== Arabidopsis thaliana At3g27325 – GPI inositol-deacylase ==

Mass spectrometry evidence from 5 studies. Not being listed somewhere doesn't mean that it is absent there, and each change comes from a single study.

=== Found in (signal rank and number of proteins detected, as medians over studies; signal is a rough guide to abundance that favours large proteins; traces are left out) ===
- root | #3900 of 7100 (2 studies, 3600 to 4200)
- whole plant | #5700 of 10000 (1 study)

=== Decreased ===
- seeds of Arabidopsis thaliana accession Cvi-0 vs seeds of Arabidopsis thaliana accession Col-0; Cvi-0 vs Col-0, imbibed seeds, polysomal fraction: 2.8x (n=3)

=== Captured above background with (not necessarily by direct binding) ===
- streptavidin pull-downs from roots of Arabidopsis thaliana seedlings fed biotin; CASP1-TurboID vs cytosolic TurboID: 10x (n=3)
- streptavidin pull-downs from roots of Arabidopsis thaliana seedlings fed biotin; CASP1-TurboID vs plasma membrane TurboID (SYP122): 6.1x (n=3)